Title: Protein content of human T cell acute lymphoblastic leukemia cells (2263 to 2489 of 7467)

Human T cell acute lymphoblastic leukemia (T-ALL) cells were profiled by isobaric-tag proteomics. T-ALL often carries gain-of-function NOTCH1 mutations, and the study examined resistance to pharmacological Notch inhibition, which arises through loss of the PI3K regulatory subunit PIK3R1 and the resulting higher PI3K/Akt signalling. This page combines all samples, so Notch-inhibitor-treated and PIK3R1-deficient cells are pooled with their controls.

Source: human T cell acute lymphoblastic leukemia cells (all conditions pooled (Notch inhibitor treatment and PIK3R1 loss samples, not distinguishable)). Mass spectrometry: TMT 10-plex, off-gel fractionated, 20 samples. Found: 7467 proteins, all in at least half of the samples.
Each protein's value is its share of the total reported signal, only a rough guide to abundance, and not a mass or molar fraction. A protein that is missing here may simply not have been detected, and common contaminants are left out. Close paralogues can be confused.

MAPK8: 56 ppm; NLE1: 56 ppm; ASAH1: 56 ppm; ARPC5L: 56 ppm; SH2D1A: 55 ppm; DDB2: 55 ppm; GOPC: 55 ppm; RPL7L1: 55 ppm; REL: 55 ppm; MGME1: 55 ppm; SLC25A22: 55 ppm; MED8: 55 ppm; TCEAL4: 55 ppm; ZMYM2: 55 ppm; ZNF800: 55 ppm; VTA1: 55 ppm; COX7A2: 55 ppm; DIS3L2: 55 ppm; PMF1: 55 ppm; MIER1: 55 ppm; SYNRG: 55 ppm; LSS: 55 ppm; ABCF3: 55 ppm; ASF1A: 55 ppm; VPS33A: 55 ppm.
PTPN6: 55 ppm; MRPS27: 55 ppm; KAT7: 55 ppm; POGLUT1: 54 ppm; UNC45A: 54 ppm; PATL1: 54 ppm; AKAP17A: 54 ppm; HJURP: 54 ppm; APAF1: 54 ppm; CCDC88A: 54 ppm; GNL1: 54 ppm; TXNL4A: 54 ppm; MRPL38: 54 ppm; TXNDC9: 54 ppm; RTFDC1: 54 ppm; LEMD2: 54 ppm; TMCO1: 54 ppm; BBX: 54 ppm; CCDC91: 54 ppm; LEO1: 54 ppm; TCEAL1: 54 ppm; DDX41: 54 ppm; STAMBP: 54 ppm; PSMB9: 54 ppm; ABT1: 54 ppm.
WDR5: 53 ppm; ROCK2: 53 ppm; DYNLRB1: 53 ppm; XRCC4: 53 ppm; CTNND1: 53 ppm; ACOT9: 53 ppm; USP8: 53 ppm; DCTN4: 53 ppm; MRPS17: 53 ppm; CD3G: 53 ppm; EHMT1: 53 ppm; RBM5: 53 ppm; POLR1B: 53 ppm; STK10: 53 ppm; SETD2: 53 ppm; CASC3: 53 ppm; GIT2: 53 ppm; CRYZL1: 53 ppm; TIMM50: 53 ppm; EP300: 53 ppm; TOP3A: 53 ppm; PTRHD1: 53 ppm; KIF20B: 53 ppm; PRKRIP1: 53 ppm; TMED5: 53 ppm.
CNOT3: 53 ppm; IDI1: 53 ppm; RPIA: 53 ppm; RMDN1: 53 ppm; NOL11: 53 ppm; HEXA: 53 ppm; POLR1A: 52 ppm; CDC27: 52 ppm; PRIM2: 52 ppm; COPS6: 52 ppm; ATOX1: 52 ppm; MEPCE: 52 ppm; GNE: 52 ppm; UBE4B: 52 ppm; STEEP1: 52 ppm; GRHPR: 52 ppm; SPIN1: 52 ppm; RCOR3: 52 ppm; RHOU: 52 ppm; PYM1: 52 ppm; SNRPD1: 52 ppm; NENF: 52 ppm; TTC27: 52 ppm; MED4: 52 ppm; NDUFB3: 52 ppm.
TCF20: 52 ppm; FAR1: 52 ppm; AKAP8L: 52 ppm; BLVRB: 52 ppm; WIPI2: 52 ppm; RNF214: 52 ppm; C12orf57: 51 ppm; CSNK2B: 51 ppm; KNL1: 51 ppm; EXOSC2: 51 ppm; MICAL3: 51 ppm; MLLT1: 51 ppm; NOP53: 51 ppm; NT5DC1: 51 ppm; PHAX: 51 ppm; CCDC86: 51 ppm; RAD54L2: 51 ppm; (Bos taurus) similar to alpha-2-macroglobulin isoform 1 (ENSEMBL:ENSBTAP00000024146): 51 ppm; CNTRL: 51 ppm; EML4: 51 ppm; ALKBH5: 51 ppm; DUS3L: 51 ppm; HDHD5: 51 ppm; VAC14: 51 ppm; ZC3HAV1L: 51 ppm.
NOL9: 51 ppm; OGFR: 51 ppm; ARPP19: 51 ppm; TTF2: 51 ppm; NSA2: 51 ppm; TFCP2: 51 ppm; SASH3: 51 ppm; MYO1C: 51 ppm; BUD13: 51 ppm; NFYB: 51 ppm; BTAF1: 50 ppm; PHF2: 50 ppm; TMEM263: 50 ppm; GGPS1: 50 ppm; HDAC4: 50 ppm; GLRX: 50 ppm; SAP30: 50 ppm; MRPL3: 50 ppm; SUMF2: 50 ppm; MACROD1: 50 ppm; CFAP298: 50 ppm; HSP90AB4P: 50 ppm; AARS2: 50 ppm; PSME3IP1: 50 ppm; DDX55: 50 ppm.
SSU72: 50 ppm; HAUS3: 50 ppm; FAM98A: 50 ppm; DCAF7: 50 ppm; MAPKAPK3: 50 ppm; RAI1: 50 ppm; PSMD5: 50 ppm; ABRACL: 50 ppm; RPP30: 50 ppm; TNFAIP8: 50 ppm; DDI2: 50 ppm; GIMAP1: 49 ppm; SORL1: 49 ppm; UQCRH: 49 ppm; NDUFS3: 49 ppm; WASF1: 49 ppm; KIF13B: 49 ppm; RPRD1A: 49 ppm; CLPB: 49 ppm; NIPSNAP2: 49 ppm; MED29: 49 ppm; NELFCD: 49 ppm; HDGFL3: 49 ppm; OSGEP: 49 ppm; IKZF2: 49 ppm.
CUEDC2: 49 ppm; GALM: 49 ppm; PAXBP1: 49 ppm; MIS18BP1: 49 ppm; NSDHL: 49 ppm; RNGTT: 49 ppm; ANXA4: 49 ppm; CLSPN: 49 ppm; FMR1: 49 ppm; CDK5: 48 ppm; ICAM3: 48 ppm; STK3: 48 ppm; CHMP7: 48 ppm; SMAD2: 48 ppm; M6PR: 48 ppm; VPS13C: 48 ppm; ZMYM3: 48 ppm; HYPK: 48 ppm; PHIP: 48 ppm; KNSTRN: 48 ppm; TPRKB: 48 ppm; NOB1: 48 ppm; UTP11: 48 ppm; CDKAL1: 48 ppm; BUB1B: 48 ppm.
DIP2B: 48 ppm; CHUK: 48 ppm; SHMT1: 48 ppm; ERI1: 48 ppm; MRPS6: 48 ppm; MLLT11: 48 ppm; HCCS: 48 ppm; ZWILCH: 47 ppm; GBF1: 47 ppm; KDM2B: 47 ppm; RAB21: 47 ppm; SMC1B: 47 ppm; PDPR: 47 ppm; SENP3: 47 ppm; CNOT10: 47 ppm; TAF9B: 47 ppm; CASP3: 47 ppm; RBX1: 47 ppm; UTP4: 47 ppm; FTL: 47 ppm; TRUB1: 47 ppm; CTDSPL2: 47 ppm; RBM15B: 47 ppm; URB1: 47 ppm; PTGES3L-AARSD1: 47 ppm.
MECP2: 47 ppm; COASY: 47 ppm.